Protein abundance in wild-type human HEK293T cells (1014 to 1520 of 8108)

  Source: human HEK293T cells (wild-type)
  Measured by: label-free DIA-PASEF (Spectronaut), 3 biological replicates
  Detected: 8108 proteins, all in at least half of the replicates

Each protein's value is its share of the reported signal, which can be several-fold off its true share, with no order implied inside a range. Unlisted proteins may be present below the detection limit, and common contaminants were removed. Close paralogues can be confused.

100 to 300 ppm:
Gene	Protein
A0A590UK80	RRM domain-containing protein
A8K5M4	non-specific serine/threonine protein kinase
A8K6A2	cDNA FLJ77317, highly similar to Homo sapiens retinoblastoma binding protein 7 (RBBP7), mRNA
AAMP	Angio-associated migratory cell protein
ABCD3	ATP-binding cassette sub-family D member 3
ABCF1	ATP-binding cassette sub-family F member 1
ABHD10	Palmitoyl-protein thioesterase ABHD10, mitochondrial
ABHD14B	Putative protein-lysine deacylase ABHD14B
ACO1	Cytoplasmic aconitate hydratase
ACOT13	Acyl-coenzyme A thioesterase 13
ACOT7	Cytosolic acyl coenzyme A thioester hydrolase
ACSL3	Fatty acid CoA ligase Acsl3
ACT	Actin-like protein
ADD1	Alpha-adducin
ADI1	Acireductone dioxygenase
ADRM1	Proteasomal ubiquitin receptor ADRM1
AGL	Glycogen debranching enzyme
AHNAK	Neuroblast differentiation-associated protein AHNAK
AIMP2	Aminoacyl tRNA synthase complex-interacting multifunctional protein 2
AK1	Adenylate kinase isoenzyme 1
AK4	Adenylate kinase 4, mitochondrial
AKAP12	A-kinase anchor protein 12
AKT1S1	Proline-rich AKT1 substrate 1
ANKFY1	Rabankyrin-5
ANP32B	Acidic leucine-rich nuclear phosphoprotein 32 family member B
AP1G1	AP-1 complex subunit gamma-1
AP2M1	AP-2 complex subunit mu
AP3B1	AP-3 complex subunit beta-1
APRT	Adenine phosphoribosyltransferase
ARF6	ADP-ribosylation factor 6
ARL1	ADP-ribosylation factor-like protein 1
ARL3	ADP-ribosylation factor-like protein 3
ARMT1	Damage-control phosphatase ARMT1
ATAD3A	ATPase family AAA domain-containing protein 3A
ATP2A2	Sarcoplasmic/endoplasmic reticulum calcium ATPase 2
ATP2B1	Plasma membrane calcium-transporting ATPase 1
ATP2B4	Plasma membrane calcium-transporting ATPase 4
ATP5PD	ATP synthase peripheral stalk subunit d, mitochondrial
ATP6V1A	V-type proton ATPase catalytic subunit A
ATP6V1G1	V-type proton ATPase subunit G 1
B3KW50	cDNA FLJ42130 fis, clone TESTI2014716, highly similar to G-rich sequence factor 1
B3KW79	Carboxypeptidase
B4DIS6	RNA helicase
B4DP06	Bifunctional purine biosynthesis protein ATIC
B4DVA7	Beta-hexosaminidase
B7Z3V1	Sodium/potassium-transporting ATPase subunit alpha
BABAM2	BRISC and BRCA1-A complex member 2
BAG6	Large proline-rich protein BAG6
BAIAP2	BAR/IMD domain-containing adapter protein 2
BCAS2	Pre-mRNA-splicing factor SPF27
BCCIP	BRCA2 and CDKN1A-interacting protein
BCL2L2	Bcl-2-like protein 2
BMS1	Ribosome biogenesis protein BMS1 homolog
BOLA2	BolA-like protein 2
BRD2	Bromodomain-containing protein 2
BTF3	Transcription factor BTF3
BYSL	Bystin
BZW1	eIF5-mimic protein 2
CA8	Carbonic anhydrase-related protein
CALD1	Caldesmon
CAPN1	Calpain-1 catalytic subunit
CARHSP1	Calcium-regulated heat-stable protein 1
CARM1	Histone-arginine methyltransferase CARM1
CAST	Calpastatin
CBS	Cystathionine beta-synthase
CCAR1	Cell division cycle and apoptosis regulator protein 1
CDC73	Parafibromin
CDK11B	Cyclin-dependent kinase 11B
CDK5	Cyclin-dependent kinase 5
CHCHD3	MICOS complex subunit MIC19
CHD4	Chromodomain-helicase-DNA-binding protein 4
CHERP	Calcium homeostasis endoplasmic reticulum protein
CHORDC1	Cysteine and histidine-rich domain-containing protein 1
CIP2A	Protein CIP2A
CLNS1A	Methylosome subunit pICln
CLPB	Mitochondrial disaggregase
CLTA	Clathrin light chain A
CLTB	Clathrin light chain B
CLUH	Clustered mitochondria protein homolog
CMC1	COX assembly mitochondrial protein homolog
CNDP2	Cytosolic non-specific dipeptidase
CNN3	Calponin-3
CNOT1	CCR4-NOT transcription complex subunit 1
COASY	Bifunctional coenzyme A synthase
COLGALT1	Procollagen galactosyltransferase 1
COMMD3	COMM domain-containing protein 3
COMT	Catechol O-methyltransferase
COPA	Coatomer subunit alpha
COPG1	Coatomer subunit gamma-1
COPS2	COP9 signalosome complex subunit 2
COPS4	COP9 signalosome complex subunit 4
COPS7B	COP9 signalosome complex subunit 7b
COQ6	Ubiquinone biosynthesis monooxygenase COQ6, mitochondrial
CORO1C	Coronin-1C
CPNE3	Copine-3
CPSF1	Cleavage and polyadenylation specificity factor subunit 1
CPSF4	Cleavage and polyadenylation specificity factor subunit 4
CPSF6	Cleavage and polyadenylation specificity factor subunit 6
CRABP2	Cellular retinoic acid-binding protein 2
CSK	Tyrosine-protein kinase CSK
CSNK2A2	Casein kinase II subunit alpha'
CTH	Cystathionine gamma-lyase
CTNNA1	Catenin alpha-1
CTNND1	Catenin delta-1
CTSD	Cathepsin D
CUL1	Cullin-1
CUL3	Cullin-3
CUTA	Protein CutA
CYB5B	Cytochrome b5 type B
CYFIP1	Cytoplasmic FMR1-interacting protein 1
CYRIB	CYFIP-related Rac1 interactor B
DAP3	Small ribosomal subunit protein mS29
DCTN1	Dynactin subunit 1
DDAH1	N(G),N(G)-dimethylarginine dimethylaminohydrolase 1
DDOST	Dolichyl-diphosphooligosaccharide--protein glycosyltransferase 48 kDa subunit
DDX20	Probable ATP-dependent RNA helicase DDX20
DNAJB11	DnaJ homolog subfamily B member 11
DNAJC2	DnaJ homolog subfamily C member 2
DNM2	Dynamin-2
DNMT1	DNA (cytosine-5)-methyltransferase 1
DNPH1	5-hydroxymethyl-dUMP N-hydrolase
DOHH	Deoxyhypusine hydroxylase
DPP9	Dipeptidyl peptidase 9
DPY30	Protein dpy-30 homolog
DPYSL2	Dihydropyrimidinase like 2
DPYSL5	Dihydropyrimidinase-related protein 5
DUSP3	Dual specificity protein phosphatase 3
DYNC1I2	Cytoplasmic dynein 1 intermediate chain 2
ECHDC1	Ethylmalonyl-CoA decarboxylase
EIF2AK2	Interferon-induced, double-stranded RNA-activated protein kinase
EIF2B1	Translation initiation factor eIF2B subunit alpha
EIF2D	Eukaryotic translation initiation factor 2D
EIF3D	Eukaryotic translation initiation factor 3 subunit D
EIF3F	Eukaryotic translation initiation factor 3 subunit F
EIF4E	Eukaryotic translation initiation factor 4E
EIF5B	Eukaryotic translation initiation factor 5B
ELP1	Elongator complex protein 1
EML4	Echinoderm microtubule-associated protein-like 4
ENOPH1	Enolase-phosphatase E1
EPB41	Protein 4.1
ERO1A	ERO1-like protein alpha
EXOSC1	Exosome complex component CSL4
EXOSC10	Exosome complex component 10
EXOSC2	Exosome complex component RRP4
EXOSC8	Exosome complex component RRP43
FAF1	FAS-associated factor 1
FAHD2A	Oxaloacetate tautomerase FAHD2A, mitochondrial
FAIM	Fas apoptotic inhibitory molecule 1
FAM162A	Protein FAM162A
FAM98A	Protein FAM98A
FAM98B	Protein FAM98B
FANCD2	Fanconi anemia group D2 protein
FANCI	Fanconi anemia group I protein
FAU	Ubiquitin-like FUBI-ribosomal protein eS30 fusion protein
FBL	rRNA 2'-O-methyltransferase fibrillarin
FBXO22	F-box only protein 22
FEM1B	Protein fem-1 homolog B
FIP1L1	Pre-mRNA 3'-end-processing factor FIP1
FLAD1	FAD synthase
FLII	Protein flightless-1 homolog
FLNB	Filamin-B
FLOT2	Flotillin-2
FMR1	Fragile X messenger ribonucleoprotein 1
FUBP3	Far upstream element-binding protein 3
GAA	Lysosomal alpha-glucosidase
GAMT	Guanidinoacetate N-methyltransferase
GAPVD1	GTPase-activating protein and VPS9 domain-containing protein 1
GEMIN5	Gem-associated protein 5
GET4	Golgi to ER traffic protein 4 homolog
GFM2	Ribosome-releasing factor 2, mitochondrial
GGH	Gamma-glutamyl hydrolase
GIGYF2	GRB10-interacting GYF protein 2
GINS3	DNA replication complex GINS protein PSF3
GLMN	Glomulin
GLUL	Glutamine synthetase
GMPPB	Mannose-1-phosphate guanylyltransferase catalytic subunit beta
GNAS	Guanine nucleotide-binding protein G(s) subunit alpha isoforms short
GNG12	Guanine nucleotide-binding protein G(I)/G(S)/G(O) subunit gamma-12
GNPDA1	Glucosamine-6-phosphate deaminase 1
GNPNAT1	Glucosamine 6-phosphate N-acetyltransferase
GON7	EKC/KEOPS complex subunit GON7
GPKOW	G-patch domain and KOW motifs-containing protein
GRB2	Growth factor receptor-bound protein 2
GRWD1	Glutamate-rich WD repeat-containing protein 1
GSS	Glutathione synthetase
GSTO1	Glutathione S-transferase omega
GTF2F1	General transcription factor IIF subunit 1
GTF3C4	General transcription factor 3C polypeptide 4
GTF3C5	General transcription factor 3C polypeptide 5
GYG1	Glycogenin-1
GYS1	Glycogen [starch] synthase, muscle
H1-4	Histone H1.4
H2AX	Histone H2AX
HACD3	Very-long-chain (3R)-3-hydroxyacyl-CoA dehydratase 3
HDDC3	Guanosine-3',5'-bis(diphosphate) 3'-pyrophosphohydrolase MESH1
HGS	Hepatocyte growth factor-regulated tyrosine kinase substrate
HIBADH	3-hydroxyisobutyrate dehydrogenase, mitochondrial
HIBCH	3-hydroxyisobutyryl-CoA hydrolase, mitochondrial
HINT1	Adenosine 5'-monophosphoramidase HINT1
HMBS	Porphobilinogen deaminase
HMGN1	Non-histone chromosomal protein HMG-14
HNRNPH2	Heterogeneous nuclear ribonucleoprotein H2
HNRNPLL	Heterogeneous nuclear ribonucleoprotein L-like
HP1BP3	Heterochromatin protein 1-binding protein 3
HSD17B12	Very-long-chain 3-oxoacyl-CoA reductase
HSDL2	Hydroxysteroid dehydrogenase-like protein 2
HSPA14	Heat shock 70 kDa protein 14
HSPA4L	Heat shock 70 kDa protein 4L
HSPB1	Heat shock protein beta-1
HSPBP1	Hsp70-binding protein 1
HTATSF1	17S U2 SnRNP complex component HTATSF1
HTRA2	Serine protease HTRA2, mitochondrial
IBA57	Iron-sulfur cluster assembly factor IBA57, mitochondrial
IDE	Insulin-degrading enzyme
IDH2	Isocitrate dehydrogenase [NADP], mitochondrial
IDI1	Isopentenyl-diphosphate Delta-isomerase 1
IFT74	Intraflagellar transport protein 74 homolog
IGF2BP2	Insulin-like growth factor 2 mRNA-binding protein 2
IMP3	U3 small nucleolar ribonucleoprotein protein IMP3
IMPDH1	Inosine-5'-monophosphate dehydrogenase 1
INTS3	Integrator complex subunit 3
IPO8	Importin-8
ISOC1	Isochorismatase domain-containing protein 1
IVD	Isovaleryl-CoA dehydrogenase, mitochondrial
KARS1	Lysine--tRNA ligase
KDM1A	Lysine-specific histone demethylase 1A
KDM3B	Lysine-specific demethylase 3B
KHDRBS1	KH domain-containing, RNA-binding, signal transduction-associated protein 1
KIF5C	Kinesin heavy chain isoform 5C
KLC1	Kinesin light chain 1
KNTC1	Kinetochore-associated protein 1
KRI1	Protein KRI1 homolog
KRR1	KRR1 small subunit processome component homolog
KRT8	Keratin, type II cytoskeletal 8
LAMTOR3	Ragulator complex protein LAMTOR3
LAP3	Cytosol aminopeptidase
LCMT1	Leucine carboxyl methyltransferase 1
LMNA	Prelamin-A/C
LRRC40	Leucine-rich repeat-containing protein 40
LRRC59	Leucine-rich repeat-containing protein 59
LRRFIP1	Leucine-rich repeat flightless-interacting protein 1
LSM12	Protein LSM12
LSM4	U6 snRNA-associated Sm-like protein LSm4
LYPLA1	Acyl-protein thioesterase 1
LZTFL1	Leucine zipper transcription factor-like protein 1
MAK16	Protein MAK16 homolog
MAPK1	Mitogen-activated protein kinase 1
MCCC2	Methylcrotonoyl-CoA carboxylase beta chain, mitochondrial
MDN1	Midasin
ME2	NAD-dependent malic enzyme, mitochondrial
MED1	Mediator of RNA polymerase II transcription subunit 1
METTL3	N(6)-adenosine-methyltransferase catalytic subunit METTL3
MPST	3-mercaptopyruvate sulfurtransferase
MRE11	Double-strand break repair protein MRE11
MRPL1	Large ribosomal subunit protein uL1m
MRPL10	Large ribosomal subunit protein uL10m
MRPL39	Large ribosomal subunit protein mL39
MRPL46	Large ribosomal subunit protein mL46
MRPL49	Large ribosomal subunit protein mL49
MRPS5	Small ribosomal subunit protein uS5m
MRPS7	Small ribosomal subunit protein uS7m
MTA1	Metastasis-associated protein MTA1
MTA2	Metastasis-associated protein MTA2
MTHFD2	Bifunctional methylenetetrahydrofolate dehydrogenase/cyclohydrolase, mitochondrial
MTX2	Metaxin-2
MYCBP2	E3 ubiquitin-protein ligase MYCBP2
MYG1	MYG1 exonuclease
NAA10	N-alpha-acetyltransferase 10
NAA15	N-alpha-acetyltransferase 15, NatA auxiliary subunit
NAA25	N-alpha-acetyltransferase 25, NatB auxiliary subunit
NAA50	N-alpha-acetyltransferase 50, NatE catalytic subunit
NAPA	Alpha-soluble NSF attachment protein
NCBP1	Nuclear cap-binding protein subunit 1
NCKAP1	Nck-associated protein 1
NDRG1	Protein NDRG1
NDUFA10	NADH dehydrogenase [ubiquinone] 1 alpha subcomplex subunit 10, mitochondrial
NDUFA12	NADH dehydrogenase [ubiquinone] 1 alpha subcomplex subunit 12
NDUFA4	Cytochrome c oxidase subunit NDUFA4
NDUFB9	NADH dehydrogenase [ubiquinone] 1 beta subcomplex subunit 9
NDUFS8	NADH dehydrogenase [ubiquinone] iron-sulfur protein 8, mitochondrial
NELFB	Negative elongation factor B
NELFCD	Negative elongation factor C/D
NELFE	Negative elongation factor E
NGDN	Neuroguidin
NHERF1	Na(+)/H(+) exchange regulatory cofactor NHE-RF1
NIF3L1	NIF3-like protein 1
NIFK	MKI67 FHA domain-interacting nucleolar phosphoprotein
NLN	Neurolysin, mitochondrial
NOL11	Nucleolar protein 11
NOL9	Polynucleotide 5'-hydroxyl-kinase NOL9
NOSIP	Nitric oxide synthase-interacting protein
NSDHL	Sterol-4-alpha-carboxylate 3-dehydrogenase, decarboxylating
NUCKS1	Nuclear ubiquitous casein and cyclin-dependent kinase substrate 1
NUP107	Nuclear pore complex protein Nup107
NUP133	Nuclear pore complex protein Nup133
NUP160	Nuclear pore complex protein Nup160
NUP205	Nuclear pore complex protein Nup205
NUP35	Nucleoporin NUP35
NUP43	Nucleoporin Nup43
NUP50	Nuclear pore complex protein Nup50
NUP85	Nuclear pore complex protein Nup85
NUP98	Nuclear pore complex protein Nup98-Nup96
NXF1	Nuclear RNA export factor 1
OSBP	Oxysterol-binding protein 1
PABPC4	Polyadenylate-binding protein 4
PAK1	Serine/threonine-protein kinase PAK 1
PAPOLA	Poly(A) polymerase alpha
PARN	Poly(A)-specific ribonuclease PARN
PBDC1	Protein PBDC1
PBK	Lymphokine-activated killer T-cell-originated protein kinase
PDAP1	28 kDa heat- and acid-stable phosphoprotein
PDE12	2',5'-phosphodiesterase 12
PDS5A	Sister chromatid cohesion protein PDS5 homolog A
PDXK	Pyridoxal kinase
PECI	PECI protein
PELP1	Proline-, glutamic acid- and leucine-rich protein 1
PEPD	Xaa-Pro dipeptidase
PFDN2	Prefoldin subunit 2
PGM2	Phosphopentomutase
PGP	Glycerol-3-phosphate phosphatase
PGRMC1	Membrane-associated progesterone receptor component 1
PHF5A	PHD finger-like domain-containing protein 5A
PHF6	PHD finger protein 6
PIN1	Peptidyl-prolyl cis-trans isomerase NIMA-interacting 1
PITPNB	Phosphatidylinositol transfer protein beta isoform
PKN2	Serine/threonine-protein kinase N2
PLCG1	1-phosphatidylinositol 4,5-bisphosphate phosphodiesterase gamma-1
PMM2	Phosphomannomutase 2
PMPCA	Mitochondrial-processing peptidase subunit alpha
PNPT1	Polyribonucleotide nucleotidyltransferase 1, mitochondrial
POLA2	DNA polymerase alpha subunit B
POLDIP3	Polymerase delta-interacting protein 3
POLR2A	DNA-directed RNA polymerase II subunit RPB1
PPID	Peptidyl-prolyl cis-trans isomerase D
PPIH	Peptidyl-prolyl cis-trans isomerase H
PPIL3	Peptidyl-prolyl cis-trans isomerase-like 3
PPIL4	Peptidyl-prolyl cis-trans isomerase-like 4
PPP1R14B	Protein phosphatase 1 regulatory subunit 14B
PPP1R7	Protein phosphatase 1 regulatory subunit 7
PPP6R3	Serine/threonine-protein phosphatase 6 regulatory subunit 3
PRDX4	Peroxiredoxin-4
PREP	Prolyl endopeptidase
PRMT3	Protein arginine N-methyltransferase 3
PRPF40A	Pre-mRNA processing factor 40 homolog A
PRPF6	Pre-mRNA-processing factor 6
PRPSAP1	Phosphoribosyl pyrophosphate synthase-associated protein 1
PRRC1	Protein PRRC1
PRRC2A	Protein PRRC2A
PRRC2C	Protein PRRC2C
PSIP1	PC4 and SFRS1-interacting protein
PSMA3	Proteasome subunit alpha type-3
PSMB2	Proteasome subunit beta type-2
PSMB4	Proteasome subunit beta type-4
PSMB6	Proteasome subunit beta type-6
PSMB7	Proteasome subunit beta type-7
PSMD10	26S proteasome non-ATPase regulatory subunit 10
PSMD14	26S proteasome non-ATPase regulatory subunit 14
PSMD7	26S proteasome non-ATPase regulatory subunit 7
PSME2	Proteasome activator complex subunit 2
PTCD3	Small ribosomal subunit protein mS39
PTPA	Serine/threonine-protein phosphatase 2A activator
PUM3	Pumilio homolog 3
PUS1	Pseudouridylate synthase 1 homolog
RAB11B	Ras-related protein Rab-11B
RAB2A	Ras-related protein Rab-2A
RAB3GAP2	Rab3 GTPase-activating protein non-catalytic subunit
RAD50	DNA repair protein RAD50
RAE1	mRNA export factor RAE1
RANBP3	Ran-binding protein 3
RAVER1	Ribonucleoprotein, PTB binding 1
RBM17	Splicing factor 45
RBM25	RNA-binding protein 25
RBM26	RNA-binding protein 26
RBM8A	RNA-binding protein 8A
RBX1	E3 ubiquitin-protein ligase RBX1
RFC3	Replication factor C subunit 3
RFC5	Replication factor C subunit 5
RNASEH2C	Ribonuclease H2 subunit C
RPA2	Replication protein A 32 kDa subunit
RPAP3	RNA polymerase II-associated protein 3
RPL26	Large ribosomal subunit protein uL24
RPL35	Large ribosomal subunit protein uL29
RPL36A	Large ribosomal subunit protein eL42
RPL38	Large ribosomal subunit protein eL38
RPP30	Ribonuclease P protein subunit p30
RPP40	Ribonuclease P protein subunit p40
RPRD1A	Regulation of nuclear pre-mRNA domain-containing protein 1A
RPS5	Small ribosomal subunit protein uS7
RPS6KA3	Ribosomal protein S6 kinase alpha-3
RRBP1	Ribosome-binding protein 1
RSU1	Ras suppressor protein 1
RTN4	Reticulon-4
S100A11	Protein S100-A11
S100A13	Protein S100-A13
SAP18	Histone deacetylase complex subunit SAP18
SAR1A	Small COPII coat GTPase SAR1A
SARNP	SAP domain-containing ribonucleoprotein
SART3	Spliceosome associated factor 3, U4/U6 recycling protein
SCAF4	SR-related and CTD-associated factor 4
SCAMP3	Secretory carrier-associated membrane protein 3
SEC13	Protein SEC13 homolog
SEC22B	Vesicle-trafficking protein SEC22b
SEC23IP	SEC23-interacting protein
SEC24C	Protein transport protein Sec24C
SEC31A	Protein transport protein Sec31A
SEPHS1	Selenide, water dikinase 1
SEPTIN11	Septin-11
SERBP1	SERPINE1 mRNA binding protein 1, isoform CRA_c
SERPINB6	Serpin B6
SETD3	Actin-histidine N-methyltransferase
SF3A3	Splicing factor 3A subunit 3
SF3B4	Splicing factor 3B subunit 4
SH3BGRL	Adapter SH3BGRL
SH3GL1	Endophilin-A2
SKIC8	Superkiller complex protein 8
SLC16A1	Monocarboxylate transporter 1
SLC25A6	ADP/ATP translocase 3
SLC7A5	Large neutral amino acids transporter small subunit 1
SLIRP	SRA stem-loop-interacting RNA-binding protein, mitochondrial
SMARCA4	SWI/SNF-related matrix-associated actin-dependent regulator of chromatin subfamily A member 4
SMARCA5	SWI/SNF-related matrix-associated actin-dependent regulator of chromatin subfamily A member 5
SMARCC1	SWI/SNF complex subunit SMARCC1
SMC2	Structural maintenance of chromosomes protein 2
SMCHD1	Structural maintenance of chromosomes flexible hinge domain-containing protein 1
SMU1	WD40 repeat-containing protein SMU1
SNRPA	U1 small nuclear ribonucleoprotein A
SOD2	Superoxide dismutase [Mn], mitochondrial
SON	Protein SON
SRP54	Signal recognition particle subunit SRP54
SRSF5	Serine/arginine-rich splicing factor 5
STAG2	Cohesin subunit SA-2
STAT1	Signal transducer and activator of transcription 1-alpha/beta
STAU1	Double-stranded RNA-binding protein Staufen homolog 1
STK24	Serine/threonine-protein kinase 24
STUB1	E3 ubiquitin-protein ligase CHIP
STX12	Syntaxin-12
STXBP2	Syntaxin-binding protein 2
SUMO1	Small ubiquitin-related modifier 1
SUPT5H	Transcription elongation factor SPT5
SYAP1	Synapse-associated protein 1
SYMPK	Symplekin
TARS2	Threonine--tRNA ligase, mitochondrial
TBC1D15	TBC1 domain family member 15
TBCA	Tubulin-specific chaperone A
TBCD	Tubulin-specific chaperone D
TBL3	Transducin beta-like protein 3
TCEA1	Transcription elongation factor A protein 1
TCERG1	Transcription elongation regulator 1
TES	Testin
TEX10	Testis-expressed protein 10
TFRC	Transferrin receptor protein 1
THOC3	THO complex subunit 3
THOC6	THO complex subunit 6
THOP1	Thimet oligopeptidase
THRAP3	Thyroid hormone receptor-associated protein 3
THUMPD1	THUMP domain-containing protein 1
TIAL1	Nucleolysin TIAR
TIMM13	Mitochondrial import inner membrane translocase subunit Tim13
TIMM50	Mitochondrial import inner membrane translocase subunit TIM50
TIMM8A	Mitochondrial import inner membrane translocase subunit Tim8 A
TKFC	Triokinase/FMN cyclase
TLN2	Talin-2
TMED10	Transmembrane emp24 domain-containing protein 10
TMEM192	Transmembrane protein 192
TMOD3	Tropomodulin-3
TOM1	Target of Myb1 membrane trafficking protein
TOP1	DNA topoisomerase 1
TP53	Cellular tumor antigen p53
TRIM25	E3 ubiquitin/ISG15 ligase TRIM25
TRMT10C	tRNA methyltransferase 10 homolog C
TRMT112	Multifunctional methyltransferase subunit TRM112-like protein
TRMT1L	tRNA (guanine(27)-N(2))-dimethyltransferase
TRMT6	tRNA (adenine(58)-N(1))-methyltransferase non-catalytic subunit TRM6
TSEN34	tRNA-splicing endonuclease subunit Sen34
TTC1	Tetratricopeptide repeat protein 1
TTLL12	Tubulin--tyrosine ligase-like protein 12
TUBA1C	Tubulin alpha-1C chain
TUBGCP2	Gamma-tubulin complex component 2
TXNL1	Thioredoxin-like protein 1
TYMS	Thymidylate synthase
UAP1	UDP-N-acetylhexosamine pyrophosphorylase
UBAP2L	Ubiquitin-associated protein 2-like
UBL4A	Ubiquitin-like protein 4A
UBQLN4	Ubiquilin-4
UBTF	Nucleolar transcription factor 1
UBXN1	UBX domain-containing protein 1
UGGT1	UDP-glucose:glycoprotein glucosyltransferase 1
UQCRB	Cytochrome b-c1 complex subunit 7
UQCRC1	Cytochrome b-c1 complex subunit 1, mitochondrial
USP10	Ubiquitin carboxyl-terminal hydrolase 10
USP11	Ubiquitin carboxyl-terminal hydrolase
USP14	Ubiquitin carboxyl-terminal hydrolase 14
USP7	Ubiquitin carboxyl-terminal hydrolase 7
UTP14A	U3 small nucleolar RNA-associated protein 14 homolog A
UTP15	U3 small nucleolar RNA-associated protein 15 homolog
UTP4	U3 small nucleolar RNA-associated protein 4 homolog
VAMP2	Vesicle-associated membrane protein 2
VPS29	Vacuolar protein sorting-associated protein 29
WDR1	WD repeat domain 1, isoform CRA_a
WDR3	WD repeat-containing protein 3
WDR75	WD repeat-containing protein 75
XPNPEP3	Xaa-Pro aminopeptidase 3
YEATS4	YEATS domain-containing protein 4
ZC3H15	Zinc finger CCCH domain-containing protein 15
ZNF207	BUB3-interacting and GLEBS motif-containing protein ZNF207
ZPR1	Zinc finger protein ZPR1
ZYG11B	Protein zyg-11 homolog B